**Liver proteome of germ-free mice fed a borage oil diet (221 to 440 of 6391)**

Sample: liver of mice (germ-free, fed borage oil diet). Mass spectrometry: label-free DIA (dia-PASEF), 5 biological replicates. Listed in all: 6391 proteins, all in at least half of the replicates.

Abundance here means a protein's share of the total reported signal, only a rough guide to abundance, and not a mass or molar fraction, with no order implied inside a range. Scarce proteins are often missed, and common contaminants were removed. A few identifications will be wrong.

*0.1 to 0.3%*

| Gene | Protein |
| --- | --- |
| Acadl | Long-chain specific acyl-CoA dehydrogenase, mitochondrial |
| Akr1c13 | Aldo-keto reductase family 1 member C13 |
| Baat | Bile acid-CoA:amino acid N-acyltransferase |
| Coasy | Bifunctional coenzyme A synthase |
| Cox5a | Cytochrome c oxidase subunit 5A, mitochondrial |
| Cox5b | Cytochrome c oxidase subunit 5B, mitochondrial |
| Dcxr | L-xylulose reductase |
| Hsp90ab1 | Heat shock protein HSP 90-beta |
| Khk | Ketohexokinase |
| Ndufs1 | NADH-ubiquinone oxidoreductase 75 kDa subunit, mitochondrial |
| Psmc3 | 26S proteasome regulatory subunit 6A |
| Selenbp1 | Methanethiol oxidase |

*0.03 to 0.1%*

| Symbol | Protein name |
| --- | --- |
| Aars1 | Alanine--tRNA ligase, cytoplasmic |
| Abcd3 | ATP-binding cassette sub-family D member 3 |
| Acadvl | Very long-chain specific acyl-CoA dehydrogenase, mitochondrial |
| Acly | ATP-citrate synthase |
| Acox2 | Peroxisomal acyl-coenzyme A oxidase 2 |
| Acsl1 | Long-chain-fatty-acid--CoA ligase 1 |
| Adhfe1 | Hydroxyacid-oxoacid transhydrogenase, mitochondrial |
| Agmat | Guanidino acid hydrolase, mitochondrial |
| Agxt2 | Alanine--glyoxylate aminotransferase 2, mitochondrial |
| Aifm1 | Apoptosis-inducing factor 1, mitochondrial |
| Akr1d1 | Aldo-keto reductase family 1 member D1 |
| Alad | Delta-aminolevulinic acid dehydratase |
| Aldh1b1 | Aldehyde dehydrogenase X, mitochondrial |
| Aldh3a2 | Aldehyde dehydrogenase family 3 member A2 |
| Aldh5a1 | Succinate-semialdehyde dehydrogenase, mitochondrial |
| Anxa5 | Annexin A5 |
| Apoa1 | Apolipoprotein A-I |
| Apoe | Apolipoprotein E |
| Atp5me | ATP synthase F(0) complex subunit e, mitochondrial |
| Atp5mf | ATP synthase F(0) complex subunit f, mitochondrial |
| Atp5pb | ATP synthase peripheral stalk subunit b, mitochondrial |
| Atp5pf | ATP synthase peripheral stalk subunit F6, mitochondrial |
| Bckdha | 2-oxoisovalerate dehydrogenase subunit alpha, mitochondrial |
| Cct5 | T-complex protein 1 subunit epsilon |
| Ces2a | Pyrethroid hydrolase Ces2a |
| Ces2e | Pyrethroid hydrolase Ces2e |
| Cfl1 | Cofilin-1 |
| Cltc | Clathrin heavy chain 1 |
| Cmpk1 | UMP-CMP kinase |
| Cndp2 | Cytosolic non-specific dipeptidase |
| Cox6a1 | Cytochrome c oxidase subunit 6A1, mitochondrial |
| Cpox | Oxygen-dependent coproporphyrinogen-III oxidase, mitochondrial |
| Cpt2 | Carnitine O-palmitoyltransferase 2, mitochondrial |
| Cryz | Quinone oxidoreductase |
| Cs | Citrate synthase, mitochondrial |
| Ctsb | Cathepsin B |
| Ctsd | Cathepsin D |
| Cyc1 | Cytochrome c1, heme protein, mitochondrial |
| Cyp2d26 | Cytochrome P450 2D26 |
| Cyp2d9 | Cytochrome P450 2D9 |
| Ddah1 | N(G),N(G)-dimethylarginine dimethylaminohydrolase 1 |
| Dhdh | Trans-1,2-dihydrobenzene-1,2-diol dehydrogenase |
| Dhrs4 | Dehydrogenase/reductase SDR family member 4 |
| Dlat | Dihydrolipoyllysine-residue acetyltransferase component of pyruvate dehydrogenase complex, mitochondrial |
| Dnaja1 | DnaJ homolog subfamily A member 1 |
| Dnpep | Aspartyl aminopeptidase |
| Dstn | Destrin |
| Eef1d | Elongation factor 1-delta |
| Eef1g | Elongation factor 1-gamma |
| Eif4a2 | Eukaryotic initiation factor 4A-II |
| Eif5 | Eukaryotic translation initiation factor 5 |
| Eif5a | Eukaryotic translation initiation factor 5A-1 |
| Etfdh | Electron transfer flavoprotein-ubiquinone oxidoreductase, mitochondrial |
| Ethe1 | Persulfide dioxygenase ETHE1, mitochondrial |
| Fmo5 | Flavin-containing monooxygenase 5 |
| Gamt | Guanidinoacetate N-methyltransferase |
| Gatd3 | Glutamine amidotransferase-like class 1 domain-containing protein 3, mitochondrial |
| Gbe1 | 1,4-alpha-glucan-branching enzyme |
| Gcdh | Glutaryl-CoA dehydrogenase, mitochondrial |
| Gm4952 | Glycine N-acyltransferase-like protein |
| Gpd2 | Glycerol-3-phosphate dehydrogenase, mitochondrial |
| Gpt | Alanine aminotransferase 1 |
| Grhpr | Glyoxylate reductase/hydroxypyruvate reductase |
| Grpel1 | GrpE protein homolog 1, mitochondrial |
| Gss | Glutathione synthetase |
| Gstk1 | Glutathione S-transferase kappa 1 |
| Gstm3 | Glutathione S-transferase Mu 3 |
| Gstt1 | Glutathione S-transferase theta-1 |
| H3c2 | Histone H3.2 |
| Hacl1 | 2-hydroxyacyl-CoA lyase 1 |
| Hagh | Hydroxyacylglutathione hydrolase, mitochondrial |
| Hal | Histidine ammonia-lyase |
| Hebp1 | Heme-binding protein 1 |
| Hint1 | Adenosine 5'-monophosphoramidase HINT1 |
| Hmgb1 | High mobility group protein B1 |
| Hnrnpa2b1 | Heterogeneous nuclear ribonucleoproteins A2/B1 |
| Hnrnpa3 | Heterogeneous nuclear ribonucleoprotein A3 |
| Hnrnpf | Heterogeneous nuclear ribonucleoprotein F |
| Hoga1 | 4-hydroxy-2-oxoglutarate aldolase, mitochondrial |
| Hsdl2 | Hydroxysteroid dehydrogenase-like protein 2 |
| Hsp90b1 | Endoplasmin |
| Hspa4 | Heat shock 70 kDa protein 4 |
| Isoc2a | Isochorismatase domain-containing protein 2A |
| Ivd | Isovaleryl-CoA dehydrogenase, mitochondrial |
| Lactb2 | Endoribonuclease LACTB2 |
| Lgals1 | Galectin-1 |
| Lonp1 | Lon protease homolog, mitochondrial |
| Lrrc59 | Leucine-rich repeat-containing protein 59 |
| Mccc1 | Methylcrotonoyl-CoA carboxylase subunit alpha, mitochondrial |
| Me1 | NADP-dependent malic enzyme |
| Mettl26 | Methyltransferase-like 26 |
| Mpc2 | Mitochondrial pyruvate carrier 2 |
| Mpst | 3-mercaptopyruvate sulfurtransferase |
| Msra | Mitochondrial peptide methionine sulfoxide reductase |
| Mtco2 | Cytochrome c oxidase subunit 2 |
| Mup18/Mup6/Mup11 | Major urinary protein 18 |
| Myl6b | Myosin light chain 6B |
| Naca | Nascent polypeptide-associated complex subunit alpha, muscle-specific form |
| Ndufa10 | NADH dehydrogenase [ubiquinone] 1 alpha subcomplex subunit 10, mitochondrial |
| Ndufa13 | NADH dehydrogenase [ubiquinone] 1 alpha subcomplex subunit 13 |
| Ndufa4 | Cytochrome c oxidase subunit NDUFA4 |
| Ndufa7 | NADH dehydrogenase [ubiquinone] 1 alpha subcomplex subunit 7 |
| Ndufa8 | NADH dehydrogenase [ubiquinone] 1 alpha subcomplex subunit 8 |
| Ndufb10 | NADH dehydrogenase [ubiquinone] 1 beta subcomplex subunit 10 |
| Ndufb9 | NADH dehydrogenase [ubiquinone] 1 beta subcomplex subunit 9 |
| Ndufs3 | NADH dehydrogenase [ubiquinone] iron-sulfur protein 3, mitochondrial |
| Ndufs6 | NADH dehydrogenase [ubiquinone] iron-sulfur protein 6, mitochondrial |
| Ndufs8 | NADH dehydrogenase [ubiquinone] iron-sulfur protein 8, mitochondrial |
| Ndufv2 | NADH dehydrogenase [ubiquinone] flavoprotein 2, mitochondrial |
| Nherf1 | Na(+)/H(+) exchange regulatory cofactor NHE-RF1 |
| Nipsnap1 | Protein NipSnap homolog 1 |
| Nme1 | Nucleoside diphosphate kinase A |
| Npm1 | Nucleophosmin |
| Nup85 | Nuclear pore complex protein Nup85 |
| Park7 | Parkinson disease protein 7 homolog |
| Pbld2 | Phenazine biosynthesis-like domain-containing protein 2 |
| Pcbd1 | Pterin-4-alpha-carbinolamine dehydratase |
| Pcca | Propionyl-CoA carboxylase alpha chain, mitochondrial |
| Pccb | Propionyl-CoA carboxylase beta chain, mitochondrial |
| Pdha1 | Pyruvate dehydrogenase E1 component subunit alpha, somatic form, mitochondrial |
| Pdia4 | Protein disulfide-isomerase A4 |
| Pecr | Peroxisomal trans-2-enoyl-CoA reductase |
| Pfn1 | Profilin-1 |
| Pgk2 | Phosphoglycerate kinase 2 |
| Pgls | 6-phosphogluconolactonase |
| Pipox | Peroxisomal sarcosine oxidase |
| Plpbp | Pyridoxal phosphate homeostasis protein |
| Pnp | Purine nucleoside phosphorylase |
| Por | NADPH--cytochrome P450 reductase |
| Prdx3 | Thioredoxin-dependent peroxide reductase, mitochondrial |
| Prdx4 | Peroxiredoxin-4 |
| Prkcsh | Glucosidase 2 subunit beta |
| Psma1 | Proteasome subunit alpha type-1 |
| Psma2 | Proteasome subunit alpha type-2 |
| Psma4 | Proteasome subunit alpha type-4 |
| Psma5 | Proteasome subunit alpha type-5 |
| Psma6 | Proteasome subunit alpha type-6 |
| Psmb2 | Proteasome subunit beta type-2 |
| Psmb4 | Proteasome subunit beta type-4 |
| Psmc1 | 26S proteasome regulatory subunit 4 |
| Psmc4 | 26S proteasome regulatory subunit 6B |
| Psme1 | Proteasome activator complex subunit 1 |
| Ptbp1 | Polypyrimidine tract-binding protein 1 |
| Pygb | Glycogen phosphorylase, brain form |
| Pzp | Pregnancy zone protein |
| Qdpr | Dihydropteridine reductase |
| Qprt | Nicotinate-nucleotide pyrophosphorylase [carboxylating] |
| Rack1 | Small ribosomal subunit protein RACK1 |
| Rad23b | UV excision repair protein RAD23 homolog B |
| Rnh1 | Ribonuclease inhibitor |
| Rpl12 | Large ribosomal subunit protein uL11 |
| Rpl23 | Large ribosomal subunit protein uL14 |
| Rpl30 | Large ribosomal subunit protein eL30 |
| Rpl5 | Large ribosomal subunit protein uL18 |
| Rplp0 | Large ribosomal subunit protein uL10 |
| Rps11 | Small ribosomal subunit protein uS17 |
| Rps12 | Small ribosomal subunit protein eS12 |
| Rps14 | Small ribosomal subunit protein uS11 |
| Rps15 | Small ribosomal subunit protein uS19 |
| Rps16 | Small ribosomal subunit protein uS9 |
| Rps17 | Small ribosomal subunit protein eS17 |
| Rps19 | Small ribosomal subunit protein eS19 |
| Rps2 | Small ribosomal subunit protein uS5 |
| Rps23 | Small ribosomal subunit protein uS12 |
| Rps24 | Small ribosomal subunit protein eS24 |
| Rrbp1 | Ribosome-binding protein 1 |
| Sar1b | Small COPII coat GTPase SAR1B |
| Sdhb | Succinate dehydrogenase [ubiquinone] iron-sulfur subunit, mitochondrial |
| Sds | L-serine dehydratase/L-threonine deaminase |
| Sephs2 | Selenide, water dikinase 2 |
| Serpina3m | Serine protease inhibitor A3M |
| Shmt1 | Serine hydroxymethyltransferase, cytosolic |
| Shmt2 | Serine hydroxymethyltransferase, mitochondrial |
| Slc25a5 | ADP/ATP translocase 2 |
| Snd1 | Staphylococcal nuclease domain-containing protein 1 |
| Snrpd3 | Small nuclear ribonucleoprotein Sm D3 |
| Sod1 | Superoxide dismutase [Cu-Zn] |
| Spr | Sepiapterin reductase |
| Stoml2 | Stomatin-like protein 2, mitochondrial |
| Sucla2 | Succinate--CoA ligase [ADP-forming] subunit beta, mitochondrial |
| Suclg2 | Succinate--CoA ligase [GDP-forming] subunit beta, mitochondrial |
| Suox | Sulfite oxidase, mitochondrial |
| Taldo1 | Transaldolase |
| Tcp1 | T-complex protein 1 subunit alpha |
| Timm13 | Mitochondrial import inner membrane translocase subunit Tim13 |
| Tpmt | Thiopurine S-methyltransferase |
| Tpt1 | Translationally-controlled tumor protein |
| Tsc1 | Hamartin |
| Ttc36 | Tetratricopeptide repeat protein 36 |
| Ttc38 | Tetratricopeptide repeat protein 38 |
| Ttr | Transthyretin |
| Tufm | Elongation factor Tu, mitochondrial |
| Txn | Thioredoxin |
| Txndc5 | Thioredoxin domain-containing protein 5 |
| Uba1 | Ubiquitin-like modifier-activating enzyme 1 |
| Ube2l3 | Ubiquitin-conjugating enzyme E2 L3 |
| Ugdh | UDP-glucose 6-dehydrogenase |
| Ugt1a6 | UDP-glucuronosyltransferase 1A6 |
| Uqcrc1 | Cytochrome b-c1 complex subunit 1, mitochondrial |
| Uqcrfs1 | Cytochrome b-c1 complex subunit Rieske, mitochondrial |
| Uqcrh | Cytochrome b-c1 complex subunit 6, mitochondrial |
| Uroc1 | Urocanate hydratase |
| Usp5 | Ubiquitin carboxyl-terminal hydrolase 5 |
| Vdac1 | Non-selective voltage-gated ion channel VDAC1 |
| Vim | Vimentin |
| Vwa8 | von Willebrand factor A domain-containing protein 8 |
| Ywhae | 14-3-3 protein epsilon |
| Ywhaz | 14-3-3 protein zeta/delta |